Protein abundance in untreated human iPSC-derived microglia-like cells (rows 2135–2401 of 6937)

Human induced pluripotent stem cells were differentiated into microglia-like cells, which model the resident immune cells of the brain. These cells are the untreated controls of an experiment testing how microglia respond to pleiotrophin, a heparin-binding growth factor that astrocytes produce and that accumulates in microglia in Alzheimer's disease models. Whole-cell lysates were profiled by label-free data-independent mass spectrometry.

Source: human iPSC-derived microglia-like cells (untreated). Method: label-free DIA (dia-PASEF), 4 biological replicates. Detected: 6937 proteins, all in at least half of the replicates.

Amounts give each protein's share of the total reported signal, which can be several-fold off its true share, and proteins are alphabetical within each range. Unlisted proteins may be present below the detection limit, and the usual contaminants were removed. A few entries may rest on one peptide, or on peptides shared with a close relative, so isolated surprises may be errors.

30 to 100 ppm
AACS (Acetoacetyl-CoA synthetase) [Q86V21]; AAK1 (AP2-associated protein kinase 1) [Q2M2I8]; ABCD1 (ATP-binding cassette sub-family D member 1) [P33897]; ABHD14B (Putative protein-lysine deacylase ABHD14B) [Q96IU4]; ACOT11 (Acyl-coenzyme A thioesterase 11) [Q8WXI4]; ACSF2 (Medium-chain acyl-CoA ligase ACSF2, mitochondrial) [Q96CM8]; ADI1 (Acireductone dioxygenase) [Q9BV57]; AFDN (Afadin) [P55196]; ALDOC (Fructose-bisphosphate aldolase C) [P09972]; AP3S1 (AP-3 complex subunit sigma-1) [Q92572]; APPL2 (DCC-interacting protein 13-beta) [Q8NEU8]; ARIH1 (E3 ubiquitin-protein ligase ARIH1) [Q9Y4X5]; ARMC8 (Armadillo repeat-containing protein 8) [Q8IUR7]; ASPH (Aspartyl/asparaginyl beta-hydroxylase) [Q12797]; ATP13A1 (Endoplasmic reticulum transmembrane helix translocase) [Q9HD20]; ATXN10 (Ataxin-10) [Q9UBB4]; AUP1 (Lipid droplet-regulating VLDL assembly factor AUP1) [Q9Y679]; BCAN (Brevican core protein) [Q96GW7]; BCAT1 (Branched-chain-amino-acid aminotransferase, cytosolic) [P54687]; BTF3L4 (Transcription factor BTF3 homolog 4) [Q96K17].
C2CD5 (C2 domain-containing protein 5) [Q86YS7]; CAMK2G (Calcium/calmodulin-dependent protein kinase type II subunit gamma) [Q13555]; CARS2 (Probable cysteine--tRNA ligase, mitochondrial) [Q9HA77]; CASP8 (Caspase-8) [Q14790]; CBFB (Core-binding factor subunit beta) [Q13951]; CBL (E3 ubiquitin-protein ligase CBL) [P22681]; CCDC51 (Mitochondrial potassium channel) [Q96ER9]; CCDC93 (Coiled-coil domain-containing protein 93) [Q567U6]; CD300A (CMRF35-like molecule 8) [Q9UGN4]; CD48 (CD48 antigen) [P09326]; CD84 (SLAM family member 5) [Q9UIB8]; CHMP3 (Charged multivesicular body protein 3) [Q9Y3E7]; CIAO2A (Cytosolic iron-sulfur assembly component 2A) [Q9H5X1]; CLPP (ATP-dependent Clp protease proteolytic subunit, mitochondrial) [Q16740]; CMAS (N-acylneuraminate cytidylyltransferase) [Q8NFW8]; COL6A3 (Collagen alpha-3(VI) chain) [P12111]; COMT (Catechol O-methyltransferase) [P21964]; COPS4 (COP9 signalosome complex subunit 4) [Q9BT78]; COPS6 (COP9 signalosome complex subunit 6) [Q7L5N1]; COX6B1 (Cytochrome c oxidase subunit 6B1) [P14854].
COX7A2L (Cytochrome c oxidase subunit 7A2-like, mitochondrial) [O14548]; CSDE1 (Cold shock domain-containing protein E1) [O75534]; CSNK1G3 (Casein kinase I isoform gamma-3) [Q9Y6M4]; CSNK2A2 (Casein kinase II subunit alpha') [P19784]; CSTF3 (Cleavage stimulation factor subunit 3) [Q12996]; CTBP2 (C-terminal-binding protein 2) [P56545]; CUL4B (Cullin-4B) [Q13620]; CYB561A3 (Lysosomal membrane ascorbate-dependent ferrireductase CYB561A3) [Q8NBI2]; CYP2S1 (Cytochrome P450 2S1) [Q96SQ9]; CYRIA (CYFIP-related Rac1 interactor A) [Q9H0Q0]; DBT (Lipoamide acyltransferase component of branched-chain alpha-keto acid dehydrogenase complex, mitochondrial) [P11182]; DCAF7 (DDB1- and CUL4-associated factor 7) [P61962]; DDX18 (ATP-dependent RNA helicase DDX18) [Q9NVP1]; DDX27 (Probable ATP-dependent RNA helicase DDX27) [Q96GQ7]; DENND3 (DENN domain-containing protein 3) [A2RUS2]; DERL1 (Derlin-1) [Q9BUN8]; DHODH (Dihydroorotate dehydrogenase (quinone), mitochondrial) [Q02127]; DHRSX (Polyprenol dehydrogenase) [Q8N5I4]; DNAJA1 (DnaJ homolog subfamily A member 1) [P31689]; DNAJC10 (DnaJ homolog subfamily C member 10) [Q8IXB1].
DNAJC7 (DnaJ homolog subfamily C member 7) [Q99615]; DRAP1 (Dr1-associated corepressor) [Q14919]; DUT (Deoxyuridine 5'-triphosphate nucleotidohydrolase, mitochondrial) [P33316]; ECPAS (Proteasome adapter and scaffold protein ECM29) [Q5VYK3]; EEPD1 (Endonuclease/exonuclease/phosphatase family domain-containing protein 1) [Q7L9B9]; EIF4A2 (Eukaryotic initiation factor 4A-II) [Q14240]; EIPR1 (EARP and GARP complex-interacting protein 1) [Q53HC9]; EMC3 (ER membrane protein complex subunit 3) [Q9P0I2]; EMC6 (ER membrane protein complex subunit 6) [Q9BV81]; EMG1 (Ribosomal RNA small subunit methyltransferase NEP1) [Q92979]; EOGT (EGF domain-specific O-linked N-acetylglucosamine transferase) [Q5NDL2]; EXOSC2 (Exosome complex component RRP4) [Q13868]; EXOSC6 (Exosome complex component MTR3) [Q5RKV6]; F11R (Junctional adhesion molecule A) [Q9Y624]; FAF2 (FAS-associated factor 2) [Q96CS3]; FAHD2A (Oxaloacetate tautomerase FAHD2A, mitochondrial) [Q96GK7]; FGD3 (FYVE, RhoGEF and PH domain-containing protein 3) [Q5JSP0]; FOXRED1 (FAD-dependent oxidoreductase domain-containing protein 1) [Q96CU9]; FUBP3 (Far upstream element-binding protein 3) [Q96I24]; GBF1 (Golgi-specific brefeldin A-resistance guanine nucleotide exchange factor 1) [Q92538].
GFER (FAD-linked sulfhydryl oxidase ALR) [P55789]; GIMAP8 (GTPase IMAP family member 8) [Q8ND71]; GK (Glycerol kinase) [P32189]; GLIPR1 (Glioma pathogenesis-related protein 1) [P48060]; GLRX (Glutaredoxin-1) [P35754]; GOLPH3 (Golgi phosphoprotein 3) [Q9H4A6]; GTPBP6 (Putative GTP-binding protein 6) [O43824]; HDAC6 (Protein deacetylase HDAC6) [Q9UBN7]; HIBCH (3-hydroxyisobutyryl-CoA hydrolase, mitochondrial) [Q6NVY1]; HLA-DQA1 (HLA class II histocompatibility antigen, DQ alpha 1 chain) [P01909]; HMGB3 (High mobility group protein B3) [O15347]; HMGCS2 (Hydroxymethylglutaryl-CoA synthase, mitochondrial) [P54868]; HSD17B8 ((3R)-3-hydroxyacyl-CoA dehydrogenase) [Q92506]; HTATIP2 (Protein HTATIP2) [Q9BUP3]; HTRA2 (Serine protease HTRA2, mitochondrial) [O43464]; HTT (Huntingtin) [P42858]; IDI1 (Isopentenyl-diphosphate Delta-isomerase 1) [Q13907]; IFI35 (Interferon-induced 35 kDa protein) [P80217]; IK (Protein Red) [Q13123]; IPO9 (Importin-9) [Q96P70].
IRF8 (Interferon regulatory factor 8) [Q02556]; ISOC1 (Isochorismatase domain-containing protein 1) [Q96CN7]; ITPR2 (Inositol 1,4,5-trisphosphate-gated calcium channel ITPR2) [Q14571]; IWS1 (Protein IWS1 homolog) [Q96ST2]; KBTBD11 (Kelch repeat and BTB domain-containing protein 11) [O94819]; KLC4 (Kinesin light chain 4) [Q9NSK0]; LACTB2 (Endoribonuclease LACTB2) [Q53H82]; LAS1L (Ribosomal biogenesis protein LAS1L) [Q9Y4W2]; LONRF1 (LON peptidase N-terminal domain and RING finger protein 1) [Q17RB8]; LRPAP1 (Alpha-2-macroglobulin receptor-associated protein) [P30533]; LRRC40 (Leucine-rich repeat-containing protein 40) [Q9H9A6]; LRRFIP1 (Leucine-rich repeat flightless-interacting protein 1) [Q32MZ4]; LSM2 (U6 snRNA-associated Sm-like protein LSm2) [Q9Y333]; LY75 (Lymphocyte antigen 75) [O60449]; MAOA (Amine oxidase [flavin-containing] A) [P21397]; MCM2 (DNA replication licensing factor MCM2) [P49736]; METAP1 (Methionine aminopeptidase 1) [P53582]; MMS19 (MMS19 nucleotide excision repair protein homolog) [Q96T76]; MOSPD2 (Motile sperm domain-containing protein 2) [Q8NHP6]; MOV10 (Helicase MOV-10) [Q9HCE1].
MPV17 (Mitochondrial inner membrane protein Mpv17) [P39210]; MRPL18 (Large ribosomal subunit protein uL18m) [Q9H0U6]; MRPL37 (Large ribosomal subunit protein mL37) [Q9BZE1]; MRPL43 (Large ribosomal subunit protein mL43) [Q8N983]; MRPS25 (Small ribosomal subunit protein mS25) [P82663]; MRPS6 (Small ribosomal subunit protein bS6m) [P82932]; MRRF (Ribosome-recycling factor, mitochondrial) [Q96E11]; MT-CYB (Cytochrome b) [P00156]; MT-ND2 (NADH-ubiquinone oxidoreductase chain 2) [P03891]; MTHFD2 (Bifunctional methylenetetrahydrofolate dehydrogenase/cyclohydrolase, mitochondrial) [P13995]; MTX1 (Metaxin-1) [Q13505]; NAA16 (N-alpha-acetyltransferase 16, NatA auxiliary subunit) [Q6N069]; NAA25 (N-alpha-acetyltransferase 25, NatB auxiliary subunit) [Q14CX7]; NAA50 (N-alpha-acetyltransferase 50) [Q9GZZ1]; NDUFAF2 (NADH dehydrogenase [ubiquinone] 1 alpha subcomplex assembly factor 2) [Q8N183]; NDUFAF4 (NADH dehydrogenase [ubiquinone] 1 alpha subcomplex assembly factor 4) [Q9P032]; NDUFS8 (NADH dehydrogenase [ubiquinone] iron-sulfur protein 8, mitochondrial) [O00217]; NEDD4 (E3 ubiquitin-protein ligase NEDD4) [P46934]; NEK9 (Serine/threonine-protein kinase Nek9) [Q8TD19]; NOMO1 (BOS complex subunit NOMO1) [Q15155].
NPLOC4 (Nuclear protein localization protein 4 homolog) [Q8TAT6]; NUBP2 (Cytosolic Fe-S cluster assembly factor NUBP2) [Q9Y5Y2]; NUDCD1 (NudC domain-containing protein 1) [Q96RS6]; NUP37 (Nucleoporin Nup37) [Q8NFH4]; NUP43 (Nucleoporin Nup43) [Q8NFH3]; NUP88 (Nuclear pore complex protein Nup88) [Q99567]; NXF1 (Nuclear RNA export factor 1) [Q9UBU9]; OGT (UDP-N-acetylglucosamine--peptide N-acetylglucosaminyltransferase 110 kDa subunit) [O15294]; OTULIN (Ubiquitin thioesterase otulin) [Q96BN8]; PAFAH1B2 (Platelet-activating factor acetylhydrolase IB subunit alpha2) [P68402]; PAPSS2 (Bifunctional 3'-phosphoadenosine 5'-phosphosulfate synthase 2) [O95340]; PAXX (Protein PAXX) [Q9BUH6]; PCYOX1L (Prenylcysteine oxidase 1-like) [Q8NBM8]; PDS5A (Sister chromatid cohesion protein PDS5 homolog A) [Q29RF7]; PFDN2 (Prefoldin subunit 2) [Q9UHV9]; PLA2G7 (Platelet-activating factor acetylhydrolase) [Q13093]; PLRG1 (Pleiotropic regulator 1) [O43660]; POLR2H (DNA-directed RNA polymerases I, II, and III subunit RPABC3) [P52434]; PPM1B (Protein phosphatase 1B) [O75688]; PPM1F (Protein phosphatase 1F) [P49593].
PPP1R18 (Phostensin) [Q6NYC8]; PPP1R26 (Protein phosphatase 1 regulatory subunit 26) [Q5T8A7]; PPP6C (Serine/threonine-protein phosphatase 6 catalytic subunit) [O00743]; PREB (Guanine nucleotide-exchange factor SEC12) [Q9HCU5]; PRKAB1 (5'-AMP-activated protein kinase subunit beta-1) [Q9Y478]; PRPF38A (Pre-mRNA-splicing factor 38A) [Q8NAV1]; PRPF38B (Pre-mRNA-splicing factor 38B) [Q5VTL8]; PRPF40A (Pre-mRNA-processing factor 40 homolog A) [O75400]; PTPN11 (Tyrosine-protein phosphatase non-receptor type 11) [Q06124]; PTPRO (Receptor-type tyrosine-protein phosphatase O) [Q16827]; RAB3GAP2 (Rab3 GTPase-activating protein non-catalytic subunit) [Q9H2M9]; RAB4A (Ras-related protein Rab-4A) [P20338]; RAB4B (Ras-related protein Rab-4B) [P61018]; RAD23A (UV excision repair protein RAD23 homolog A) [P54725]; RASAL2 (Ras GTPase-activating protein nGAP) [Q9UJF2]; RBBP5 (Retinoblastoma-binding protein 5) [Q15291]; RBM12 (RNA-binding protein 12) [Q9NTZ6]; RELA (Transcription factor p65) [Q04206]; RIN3 (Ras and Rab interactor 3) [Q8TB24]; RMND1 (Required for meiotic nuclear division protein 1 homolog) [Q9NWS8].
RPRD1B (Regulation of nuclear pre-mRNA domain-containing protein 1B) [Q9NQG5]; RTN2 (Reticulon-2) [O75298]; RTRAF (RNA transcription, translation and transport factor protein) [Q9Y224]; RUNX2 (Runt-related transcription factor 2) [Q13950]; S100B (Protein S100-B) [P04271]; SAMSN1 (SAM domain-containing protein SAMSN-1) [Q9NSI8]; SAP18 (Histone deacetylase complex subunit SAP18) [O00422]; SAP30 (Histone deacetylase complex subunit SAP30) [O75446]; SCAMP3 (Secretory carrier-associated membrane protein 3) [O14828]; SDHD (Succinate dehydrogenase [ubiquinone] cytochrome b small subunit, mitochondrial) [O14521]; SEC61G (Protein transport protein Sec61 subunit gamma) [P60059]; SEC62 (Translocation protein SEC62) [Q99442]; SEL1L (Protein sel-1 homolog 1) [Q9UBV2]; SELENOF (Selenoprotein F) [O60613]; SELENOT (Thioredoxin reductase-like selenoprotein T) [P62341]; SF3A2 (Splicing factor 3A subunit 2) [Q15428]; SF3B6 (Splicing factor 3B subunit 6) [Q9Y3B4]; SFXN5 (Sideroflexin-5) [Q8TD22]; SHMT1 (Serine hydroxymethyltransferase, cytosolic) [P34896]; SKIC2 (Superkiller complex protein 2) [Q15477].
SLC16A1 (Monocarboxylate transporter 1) [P53985]; SLC1A4 (Neutral amino acid transporter A) [P43007]; SLC25A20 (Mitochondrial carnitine/acylcarnitine carrier protein) [O43772]; SLC7A5 (Large neutral amino acids transporter small subunit 1) [Q01650]; SMIM20 (Small integral membrane protein 20) [Q8N5G0]; SNAP23 (Synaptosomal-associated protein 23) [O00161]; SNW1 (SNW domain-containing protein 1) [Q13573]; SNX9 (Sorting nexin-9) [Q9Y5X1]; SPATA13 (Spermatogenesis-associated protein 13) [Q96N96]; SPG11 (Spatacsin) [Q96JI7]; SPN (Leukosialin) [P16150]; SRP14 (Signal recognition particle 14 kDa protein) [P37108]; SRP72 (Signal recognition particle subunit SRP72) [O76094]; SRSF4 (Serine/arginine-rich splicing factor 4) [Q08170]; SSR3 (Translocon-associated protein subunit gamma) [Q9UNL2]; STAT5A (Signal transducer and activator of transcription 5A) [P42229]; STAT6 (Signal transducer and activator of transcription 6) [P42226]; STK11IP (Serine/threonine-protein kinase 11-interacting protein) [Q8N1F8]; STK24 (Serine/threonine-protein kinase 24) [Q9Y6E0]; STK38L (Serine/threonine-protein kinase 38-like) [Q9Y2H1].
STX4 (Syntaxin-4) [Q12846]; SYMPK (Symplekin) [Q92797]; TAF15 (TATA-binding protein-associated factor 2N) [Q92804]; TANGO2 (Transport and Golgi organization protein 2 homolog) [Q6ICL3]; TAPT1 (Transmembrane anterior posterior transformation protein 1 homolog) [Q6NXT6]; TARS2 (Threonine--tRNA ligase, mitochondrial) [Q9BW92]; TBC1D22A (TBC1 domain family member 22A) [Q8WUA7]; TBRG4 (FAST kinase domain-containing protein 4) [Q969Z0]; TCEA1 (Transcription elongation factor A protein 1) [P23193]; TFRC (Transferrin receptor protein 1) [P02786]; TGM2 (Protein-glutamine gamma-glutamyltransferase 2) [P21980]; THOP1 (Thimet oligopeptidase) [P52888]; TIGD5 (Tigger transposable element-derived protein 5) [Q53EQ6]; TMCO1 (Calcium load-activated calcium channel) [Q9UM00]; TMEM11 (Transmembrane protein 11, mitochondrial) [P17152]; TMEM14C (Transmembrane protein 14C) [Q9P0S9]; TMEM192 (Transmembrane protein 192) [Q8IY95]; TMEM30A (Cell cycle control protein 50A) [Q9NV96]; TMEM61 (Transmembrane protein 61) [Q8N0U2]; TMEM70 (Transmembrane protein 70, mitochondrial) [Q9BUB7].
TMEM97 (Sigma intracellular receptor 2) [Q5BJF2]; TNFAIP8L2 (Tumor necrosis factor alpha-induced protein 8-like protein 2) [Q6P589]; TNPO3 (Transportin-3) [Q9Y5L0]; TOMM40L (Mitochondrial import receptor subunit TOM40B) [Q969M1]; TOR1AIP2 (Torsin-1A-interacting protein 2) [Q8NFQ8]; TP53I3 (Quinone oxidoreductase PIG3) [Q53FA7]; TPRKB (EKC/KEOPS complex subunit TPRKB) [Q9Y3C4]; TRAPPC12 (Trafficking protein particle complex subunit 12) [Q8WVT3]; TTN (Titin) [Q8WZ42]; UBA3 (NEDD8-activating enzyme E1 catalytic subunit) [Q8TBC4]; UBE3C (Ubiquitin-protein ligase E3C) [Q15386]; UBXN1 (UBX domain-containing protein 1) [Q04323]; UNC119B (Protein unc-119 homolog B) [A6NIH7]; UNC45A (Protein unc-45 homolog A) [Q9H3U1]; USP10 (Ubiquitin carboxyl-terminal hydrolase 10) [Q14694]; USP15 (Ubiquitin carboxyl-terminal hydrolase 15) [Q9Y4E8]; USP4 (Ubiquitin carboxyl-terminal hydrolase 4) [Q13107]; VPS33B (Vacuolar protein sorting-associated protein 33B) [Q9H267]; VPS41 (Vacuolar protein sorting-associated protein 41 homolog) [P49754]; VPS53 (Vacuolar protein sorting-associated protein 53 homolog) [Q5VIR6].
WASH3P/WASH2P (Putative WAS protein family homolog 3) [C4AMC7]; WDFY1 (WD repeat and FYVE domain-containing protein 1) [Q8IWB7]; WDR26 (WD repeat-containing protein 26) [Q9H7D7]; WDR44 (WD repeat-containing protein 44) [Q5JSH3]; WDR5 (WD repeat-containing protein 5) [P61964]; WNK1 (Serine/threonine-protein kinase WNK1) [Q9H4A3]; XPOT (Exportin-T) [O43592].